Gngt1 Guanine nucleotide-binding protein G(T) subunit gamma-T1, Mus musculus

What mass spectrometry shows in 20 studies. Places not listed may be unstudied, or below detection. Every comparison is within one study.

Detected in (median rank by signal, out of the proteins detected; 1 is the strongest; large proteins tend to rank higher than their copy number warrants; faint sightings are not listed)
* neural retina: rank 100 of 6200 (2 studies, 62 to 140)
* retina: rank 200 of 3100 (15 studies, middle half 42 to 520)
* rod photoreceptors: rank 210 of 1100 (1 study)

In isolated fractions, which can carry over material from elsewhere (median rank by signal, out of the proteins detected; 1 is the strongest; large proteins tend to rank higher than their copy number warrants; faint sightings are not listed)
* retina photoreceptor segments, photoreceptor segments: rank 360 of 3000 (1 study)
* retina, membranes: rank 670 of 2600 (2 studies, 260 to 1100)

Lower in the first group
* neural retina of mice | AdipoR1 knockout vs wild type | 3.5x (n=6)
* retina of dark-reared C57BL/6J mice at about postnatal day 37 | rd10 retinal degeneration vs wild type, both dark-reared | 3.1x (n=4)
* retinas of young adult C57BL/6J mice raised in the dark until P28 then in cyclic light | rd10 retinal degeneration vs wild type | 21x (n=6)

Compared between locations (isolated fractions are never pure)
* Mus musculus | outer nuclear layer vs photoreceptor segments, in control mice | 6.2x lower (n=6)